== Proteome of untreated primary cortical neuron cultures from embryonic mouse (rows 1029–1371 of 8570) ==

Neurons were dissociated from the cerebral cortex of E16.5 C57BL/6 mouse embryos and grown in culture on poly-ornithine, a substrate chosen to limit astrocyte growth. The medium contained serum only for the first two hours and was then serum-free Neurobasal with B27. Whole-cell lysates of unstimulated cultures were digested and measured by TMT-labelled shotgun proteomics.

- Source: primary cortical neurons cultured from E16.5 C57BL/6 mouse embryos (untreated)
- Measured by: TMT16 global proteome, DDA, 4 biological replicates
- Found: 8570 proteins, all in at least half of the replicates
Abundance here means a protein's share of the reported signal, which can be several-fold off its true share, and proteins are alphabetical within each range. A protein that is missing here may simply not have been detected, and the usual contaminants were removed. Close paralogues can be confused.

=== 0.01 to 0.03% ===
- Abcd3 (ATP-binding cassette sub-family D member 3)
- Abhd12 (Lysophosphatidylserine lipase ABHD12)
- Abl2 (Tyrosine-protein kinase ABL2)
- Acad9 (Complex I assembly factor ACAD9, mitochondrial)
- Acsl6 (Long-chain-fatty-acid--CoA ligase 6)
- Adprh (ADP-ribosylhydrolase ARH1)
- Adsl (Adenylosuccinate lyase)
- Ahsa1 (Activator of 90 kDa heat shock protein ATPase homolog 1)
- Ak3 (GTP:AMP phosphotransferase AK3, mitochondrial)
- Aldh4a1 (Delta-1-pyrroline-5-carboxylate dehydrogenase, mitochondrial)
- Aldh7a1 (Alpha-aminoadipic semialdehyde dehydrogenase)
- Aldh9a1 (4-trimethylaminobutyraldehyde dehydrogenase)
- Amer2 (APC membrane recruitment protein 2)
- Anxa5 (Annexin A5)
- Anxa7 (Annexin A7)
- Ap1b1 (AP-1 complex subunit beta-1)
- Aplp2 (Amyloid beta precursor like protein 2)
- App (Amyloid-beta precursor protein)
- Arf1 (ADP-ribosylation factor 1)
- Arhgef11 (Rho guanine nucleotide exchange factor 11)
- Arhgef2 (Rho guanine nucleotide exchange factor 2)
- Arhgef7 (Rho guanine nucleotide exchange factor 7)
- Arid1b (AT-rich interactive domain-containing protein 1B)
- Atat1 (Alpha-tubulin N-acetyltransferase 1)
- Atl2 (Atlastin-2)
- Atp5if1 (ATPase inhibitor, mitochondrial)
- Atp5pf (ATP synthase peripheral stalk subunit F6, mitochondrial)
- Atp6v0d1 (V-type proton ATPase subunit d 1)
- Atp6v1g1 (V-type proton ATPase subunit G 1)
- Atxn10 (Ataxin-10)
- Atxn2 (Ataxin-2)
- Bag6 (Large proline-rich protein BAG6)
- Banf1 (Barrier-to-autointegration factor)
- Bcat1 (Branched-chain-amino-acid aminotransferase)
- Bclaf1 (Bcl-2-associated transcription factor 1)
- Blmh (Bleomycin hydrolase)
- Bltp1 (Bridge-like lipid transfer protein family member 1)
- Bod1l (Biorientation of chromosomes in cell division protein 1-like 1)
- Brsk1 (Serine/threonine-protein kinase BRSK1)
- Bzw1 (eIF5-mimic protein 2)
- Bzw2 (eIF5-mimic protein 1)
- Cadm3 (Cell adhesion molecule 3)
- Camk2d (Calcium/calmodulin-dependent protein kinase type II subunit delta)
- Carmil3 (Capping protein, Arp2/3 and myosin-I linker protein 3)
- Cbx3 (Chromobox protein homolog 3)
- Ccdc22 (Coiled-coil domain-containing protein 22)
- Ccdc6 (Coiled-coil domain-containing protein 6)
- Cdc26 (Anaphase-promoting complex subunit CDC26)
- Cdc37 (Hsp90 co-chaperone Cdc37)
- Cdh2 (Cadherin-2)
- Cdk5 (Cyclin-dependent kinase 5)
- Celf1 (CUGBP Elav-like family member 1)
- Cenpv (Centromere protein V)
- Chchd6 (MICOS complex subunit Mic25)
- Chd2 (Chromodomain-helicase-DNA-binding protein 2)
- Chgb (Secretogranin-1)
- Chmp2a (Charged multivesicular body protein 2a)
- Clpx (ATP-dependent clpX-like chaperone, mitochondrial)
- Clta (Clathrin light chain A)
- Cltb (Clathrin light chain B)
- Cnn3 (Calponin-3)
- Cnrip1 (CB1 cannabinoid receptor-interacting protein 1)
- Copg1 (Coatomer subunit gamma-1)
- Copz1 (Coatomer subunit zeta-1)
- Cracdl (Capping protein inhibiting regulator of actin like)
- Crk (Adapter molecule crk)
- Cstf2 (Cleavage stimulation factor subunit 2)
- Ctsd (Cathepsin D)
- Cul1 (Cullin-1)
- Dchs1 (Protocadherin-16)
- Ddah1 (N(G),N(G)-dimethylarginine dimethylaminohydrolase 1)
- Ddx42 (ATP-dependent RNA helicase DDX42)
- Dhrs1 (Dehydrogenase/reductase SDR family member 1)
- Dhx29 (ATP-dependent RNA helicase DHX29)
- Dhx30 (ATP-dependent RNA helicase DHX30)
- Dip2b (Disco-interacting protein 2 homolog B)
- Dlat (Dihydrolipoyllysine-residue acetyltransferase component of pyruvate dehydrogenase complex, mitochondrial)
- Dnaja3 (DnaJ homolog subfamily A member 3, mitochondrial)
- Dnajb6 (DnaJ homolog subfamily B member 6)
- Dnajc13 (DnaJ heat shock protein family (Hsp40) member C13)
- Dnajc8 (DnaJ homolog subfamily C member 8)
- Dnm3 (Dynamin-3)
- Dock11 (Dedicator of cytokinesis protein 11)
- Drg2 (Developmentally-regulated GTP-binding protein 2)
- Dync1i2 (Cytoplasmic dynein 1 intermediate chain 2)
- Dynlrb1 (Dynein light chain roadblock-type 1)
- Edc4 (Enhancer of mRNA-decapping protein 4)
- Eef1a2 (Elongation factor 1-alpha 2)
- Ehbp1 (EH domain-binding protein 1)
- Eif1ax (Eukaryotic translation initiation factor 1A, X-chromosomal)
- Eif3g (Eukaryotic translation initiation factor 3 subunit G)
- Elavl1 (ELAV-like protein 1)
- Elp1 (Elongator complex protein 1)
- Eml1 (Echinoderm microtubule-associated protein-like 1)
- Evl (Ena/VASP-like protein)
- Exoc6b (Exocyst complex component 6B)
- FAM120A (Constitutive coactivator of PPAR-gamma-like protein 1)
- Farsb (Phenylalanine--tRNA ligase beta subunit)
- Fbl (rRNA 2'-O-methyltransferase fibrillarin)
- Fbll1 (RNA 2'-O-methyltransferase FBLL1)
- Fermt2 (Fermitin family homolog 2)
- Fkbp2 (Peptidyl-prolyl cis-trans isomerase FKBP2)
- Fmnl2 (Formin-like 2)
- Fmr1 (Fragile X messenger ribonucleoprotein 1)
- Frmd4a (FERM domain-containing protein 4A)
- Fubp3 (Far upstream element (FUSE) binding protein 3)
- Fyn (Tyrosine-protein kinase Fyn)
- G6pdx (Glucose-6-phosphate 1-dehydrogenase X)
- Gabarapl1 (Gamma-aminobutyric acid receptor-associated protein-like 1)
- Gabra1 (Gamma-aminobutyric acid receptor subunit alpha-1)
- Gad1 (Glutamate decarboxylase 1)
- Gart (Trifunctional purine biosynthetic protein adenosine-3)
- Gbf1 (Golgi-specific brefeldin A-resistance guanine nucleotide exchange factor 1)
- Gga1 (ADP-ribosylation factor-binding protein GGA1)
- Git1 (ARF GTPase-activating protein GIT1)
- Gmfb (Glia maturation factor beta)
- Gnaq (Guanine nucleotide-binding protein G(q) subunit alpha)
- Gnas (Guanine nucleotide-binding protein G(s) subunit alpha isoforms short)
- Gns (N-acetylglucosamine-6-sulfatase)
- Gpd1l (Glycerol-3-phosphate dehydrogenase 1-like protein)
- Grk2 (Beta-adrenergic receptor kinase 1)
- Grpel1 (GrpE protein homolog 1, mitochondrial)
- Gstm5 (Glutathione S-transferase Mu 5)
- Gucy1b1 (Guanylate cyclase soluble subunit beta-1)
- H1-5 (Histone H1.5)
- Hadhb (Trifunctional enzyme subunit beta, mitochondrial)
- Hdac2 (Histone deacetylase 2)
- Hdgfl2 (Hepatoma-derived growth factor-related protein 2)
- Hectd1 (E3 ubiquitin-protein ligase HECTD1)
- Hibadh (3-hydroxyisobutyrate dehydrogenase, mitochondrial)
- Hnrnpa0 (Heterogeneous nuclear ribonucleoprotein A0)
- Hras (GTPase HRas)
- Htatsf1 (17S U2 SnRNP complex component HTATSF1)
- Iars2 (Isoleucine--tRNA ligase, mitochondrial)
- Idh2 (Isocitrate dehydrogenase [NADP], mitochondrial)
- Igbp1 (Immunoglobulin-binding protein 1)
- Ik (Protein Red)
- Ilf2 (Interleukin enhancer-binding factor 2)
- Impdh2 (Inosine-5'-monophosphate dehydrogenase 2)
- Inpp4a (Inositol polyphosphate-4-phosphatase type I A)
- Irf2bpl (Probable E3 ubiquitin-protein ligase IRF2BPL)
- Itgb1 (Integrin beta-1)
- Jakmip1 (Janus kinase and microtubule interacting protein 1)
- Khdrbs3 (KH domain-containing, RNA-binding, signal transduction-associated protein 3)
- Kidins220 (Kinase D-interacting substrate of 220 kDa)
- Lancl2 (LanC-like protein 2)
- Lasp1 (LIM and SH3 domain protein 1)
- Lmtk3 (Serine/threonine-protein kinase LMTK3)
- Lnpk (Endoplasmic reticulum junction formation protein lunapark)
- Lrrc47 (Leucine-rich repeat-containing protein 47)
- Lrrc7 (Leucine-rich repeat-containing protein 7)
- Lrrfip1 (Leucine-rich repeat flightless-interacting protein 1)
- Lzic (Protein LZIC)
- Magi1 (Membrane-associated guanylate kinase, WW and PDZ domain-containing protein 1)
- Map7d1 (MAP7 domain containing 1)
- Mapk1 (Mitogen-activated protein kinase 1)
- Mapre3 (Microtubule-associated protein RP/EB family member 3)
- Mcrip1 (Mapk-regulated corepressor-interacting protein 1)
- Mecr (Enoyl-[acyl-carrier-protein] reductase, mitochondrial)
- Mogs (Mannosyl-oligosaccharide glucosidase)
- Mpp2 (MAGUK p55 subfamily member 2)
- Mrpl15 (Large ribosomal subunit protein uL15m)
- Mrpl47 (Large ribosomal subunit protein uL29m)
- Mrrf (Ribosome-recycling factor, mitochondrial)
- Mta2 (Metastasis-associated protein MTA2)
- Mthfd1l (Monofunctional C1-tetrahydrofolate synthase, mitochondrial)
- Mtrex (Exosome RNA helicase MTR4)
- Myl12b (Myosin regulatory light chain 12B)
- Myo1b (Unconventional myosin-Ib)
- Myo5b (Unconventional myosin-Vb)
- Nacad (NAC-alpha domain-containing protein 1)
- Nap1l1 (Nucleosome assembly protein 1-like 1)
- Napa (Alpha-soluble NSF attachment protein)
- Naxe (NAD(P)H-hydrate epimerase)
- Ncor2 (Nuclear receptor corepressor 2)
- Ndufa12 (NADH dehydrogenase [ubiquinone] 1 alpha subcomplex subunit 12)
- Ndufa8 (NADH dehydrogenase [ubiquinone] 1 alpha subcomplex subunit 8)
- Ndufa9 (NADH dehydrogenase [ubiquinone] 1 alpha subcomplex subunit 9, mitochondrial)
- Ndufv2 (NADH dehydrogenase [ubiquinone] flavoprotein 2, mitochondrial)
- Nedd8 (Ubiquitin-like protein NEDD8)
- Nefl (Neurofilament light polypeptide)
- Nes (Nestin)
- Ngef (Ephexin-1)
- Nipsnap2 (Protein NipSnap homolog 2)
- Nop2 (28S rRNA (cytosine-C(5))-methyltransferase)
- Nos1 (Nitric oxide synthase 1)
- Nrxn1 (Neurexin-1)
- Nrxn3 (Neurexin-3)
- Nt5c2 (Cytosolic purine 5'-nucleotidase)
- Nt5dc3 (5'-nucleotidase domain-containing protein 3)
- Numbl (Numb-like protein)
- Nup153 (Nuclear pore complex protein Nup153)
- Nup93 (Nuclear pore complex protein Nup93)
- Ocrl (Inositol polyphosphate 5-phosphatase OCRL)
- Ogt (UDP-N-acetylglucosamine--peptide N-acetylglucosaminyltransferase 110 kDa subunit)
- Osbp (Oxysterol-binding protein 1)
- Osbpl1a (Oxysterol-binding protein-related protein 1)
- Otub1 (Ubiquitin thioesterase OTUB1)
- Pak3 (Serine/threonine-protein kinase PAK 3)
- Pals2 (Protein PALS2)
- Pam (Peptidyl-glycine alpha-amidating monooxygenase)
- Pbrm1 (Protein polybromo-1)
- Pcbp2 (Poly(rC)-binding protein 2)
- Pcca (Propionyl-CoA carboxylase alpha chain, mitochondrial)
- Pcdhgc4 (Protocadherin gamma C4)
- Pcsk1 (Neuroendocrine convertase 1)
- Pdcd6 (Programmed cell death protein 6)
- Pde2a (cGMP-dependent 3',5'-cyclic phosphodiesterase)
- Pde4dip (Myomegalin)
- Pdpr (Pyruvate dehydrogenase phosphatase regulatory subunit, mitochondrial)
- Pfn2 (Profilin-2)
- Pgd (6-phosphogluconate dehydrogenase, decarboxylating)
- Pgrmc1 (Membrane-associated progesterone receptor component 1)
- Phf3 (PHD finger protein 3)
- Pik3r1 (Phosphatidylinositol 3-kinase regulatory subunit alpha)
- Pikfyve (1-phosphatidylinositol 3-phosphate 5-kinase)
- Pin1 (Peptidyl-prolyl cis-trans isomerase NIMA-interacting 1)
- Plcl2 (Inactive phospholipase C-like protein 2)
- Plxna2 (Plexin-A2)
- Plxnb2 (Plexin-B2)
- Pnpla8 (Calcium-independent phospholipase A2-gamma)
- Polr2b (DNA-directed RNA polymerase II subunit RPB2)
- Ppa2 (Inorganic pyrophosphatase 2, mitochondrial)
- Ppil1 (Peptidyl-prolyl cis-trans isomerase-like 1)
- Ppm1a (Protein phosphatase 1A)
- Ppm1g (Protein phosphatase 1G)
- Ppme1 (Protein phosphatase methylesterase 1)
- Ppp1r12b (Protein phosphatase 1 regulatory subunit 12B)
- Ppp2r5e (Serine/threonine-protein phosphatase 2A 56 kDa regulatory subunit epsilon isoform)
- Ppp3ca (Protein phosphatase 3 catalytic subunit alpha)
- Ppp3r1 (Calcineurin subunit B type 1)
- Ppp6c (Serine/threonine-protein phosphatase 6 catalytic subunit)
- Ppp6r1 (Serine/threonine-protein phosphatase 6 regulatory subunit 1)
- Prkce (Protein kinase C epsilon type)
- Prkcsh (Glucosidase 2 subunit beta)
- Prmt5 (Protein arginine N-methyltransferase 5)
- Prp4k (Serine/threonine-protein kinase PRP4 homolog)
- Prpf40a (Pre-mRNA-processing factor 40 homolog A)
- Prxl2a (Peroxiredoxin-like 2A)
- Psmb2 (Proteasome subunit beta type-2)
- Ptk2b (Protein-tyrosine kinase 2-beta)
- Puf60 (Poly(U)-binding-splicing factor PUF60)
- Rab10 (Ras-related protein Rab-10)
- Rab1b (Ras-related protein Rab-1B)
- Rab3a (Ras-related protein Rab-3A)
- Rab6a (Ras-related protein Rab-6A)
- Rac3 (Ras-related C3 botulinum toxin substrate 3)
- Rae1 (mRNA export factor)
- Rangap1 (Ran GTPase-activating protein 1)
- Rap2a (Ras-related protein Rap-2a)
- Rbm14 (RNA-binding protein 14)
- Rbm15 (RNA-binding protein 15)
- Rbm6 (RNA binding motif protein 6)
- Rcc2 (Protein RCC2)
- Rgs7 (Regulator of G-protein signaling 7)
- Rnpep (Aminopeptidase B)
- Rpl23a (Large ribosomal subunit protein uL23)
- Rpl24 (Large ribosomal subunit protein eL24)
- Rpl38 (Large ribosomal subunit protein eL38)
- Rpl6 (Large ribosomal subunit protein eL6)
- Rpl8 (Large ribosomal subunit protein uL2)
- Rpn2 (Dolichyl-diphosphooligosaccharide--protein glycosyltransferase subunit 2)
- Rps14 (Small ribosomal subunit protein uS11)
- Rps2 (Small ribosomal subunit protein uS5)
- Ruvbl2 (RuvB-like 2)
- Ryr2 (Ryanodine receptor 2)
- Sacs (Sacsin)
- Sae1 (SUMO-activating enzyme subunit 1)
- Sart1 (U4/U6.U5 tri-snRNP-associated protein 1)
- Sestd1 (SEC14 domain and spectrin repeat-containing protein 1)
- Sf3a3 (Splicing factor 3A subunit 3)
- Sf3b3 (Splicing factor 3B subunit 3)
- Sh3kbp1 (SH3 domain-containing kinase-binding protein 1)
- Shank3 (SH3 and multiple ankyrin repeat domains protein 3)
- Shmt2 (Serine hydroxymethyltransferase, mitochondrial)
- Sik3 (Serine/threonine-protein kinase SIK3)
- Sipa1l1 (Signal-induced proliferation-associated 1-like protein 1)
- Skt (Sickle tail protein)
- Slc12a2 (Solute carrier family 12 member 2)
- Slc12a5 (Solute carrier family 12 member 5)
- Slc2a3 (Solute carrier family 2, facilitated glucose transporter member 3)
- Slit3 (Slit homolog 3 protein)
- Slmap (Sarcolemmal membrane-associated protein)
- Smg1 (Serine/threonine-protein kinase SMG1)
- Snap47 (Synaptosomal-associated protein 47)
- Snca (Alpha-synuclein)
- Snrnp70 (U1 small nuclear ribonucleoprotein 70 kDa)
- Snrpa (U1 small nuclear ribonucleoprotein A)
- Snw1 (SNW domain-containing protein 1)
- Snx3 (Sorting nexin-3)
- Snx4 (Sorting nexin-4)
- Sos1 (Son of sevenless homolog 1)
- Sphkap (A-kinase anchor protein SPHKAP)
- Sptb (Spectrin beta chain, erythrocytic)
- Srm (Spermidine synthase)
- Srp68 (Signal recognition particle subunit SRP68)
- Stau1 (Double-stranded RNA-binding protein Staufen homolog 1)
- Stmn1 (Stathmin)
- Strap (Serine-threonine kinase receptor-associated protein)
- Strn4 (Striatin-4)
- Stx12 (Syntaxin-12)
- Sugt1 (Protein SGT1 homolog)
- Supt5h (Transcription elongation factor SPT5)
- Sympk (Symplekin)
- Tacc2 (Transforming acidic coiled-coil-containing protein 2)
- Tanc2 (Protein TANC2)
- Tbc1d10b (TBC1 domain family member 10B)
- Tbcb (Tubulin-folding cofactor B)
- Tcea1 (Transcription elongation factor A protein 1)
- Tcof1 (Treacle protein)
- Tenm2 (Teneurin-2)
- Tenm4 (Teneurin-4)
- Thoc2 (THO complex subunit 2)
- Thsd7a (Thrombospondin type-1 domain-containing protein 7A)
- Timm10 (Mitochondrial import inner membrane translocase subunit Tim10)
- Tnik (Traf2 and NCK-interacting protein kinase)
- Tpt1 (Translationally-controlled tumor protein)
- Trim46 (Tripartite motif-containing protein 46)
- Trip12 (E3 ubiquitin-protein ligase TRIP12)
- Trnt1 (CCA tRNA nucleotidyltransferase 1, mitochondrial)
- Ttbk1 (Tau-tubulin kinase 1)
- Ttc3 (E3 ubiquitin-protein ligase TTC3)
- Txlna (Alpha-taxilin)
- Txndc5 (Thioredoxin domain-containing protein 5)
- Txnl1 (Thioredoxin-like protein 1)
- Ube4b (Ubiquitin conjugation factor E4 B)
- Ubqln1 (Ubiquilin-1)
- Uqcrb (Cytochrome b-c1 complex subunit 7)
- Usp15 (Ubiquitin carboxyl-terminal hydrolase 15)
- Usp4 (Ubiquitin carboxyl-terminal hydrolase 4)
- Usp47 (Ubiquitin carboxyl-terminal hydrolase 47)
- Vdac2 (Non-selective voltage-gated ion channel VDAC2)
- Vps4a (Vacuolar protein sorting-associated protein 4A)
- Vps50 (Syndetin)
- Wdr47 (WD repeat-containing protein 47)
- Wdr7 (WD repeat-containing protein 7)
- Wnk2 (Serine/threonine-protein kinase WNK2)
- Xpo5 (Exportin-5)
- Xrn1 (5'-3' exoribonuclease 1)
- Ybx1 (Y-box-binding protein 1)
- Zc3h18 (Zinc finger CCCH domain-containing protein 18)
- Zfp512b (Zinc finger protein 512B)
- Zzef1 (Zinc finger ZZ-type and EF-hand domain-containing protein 1)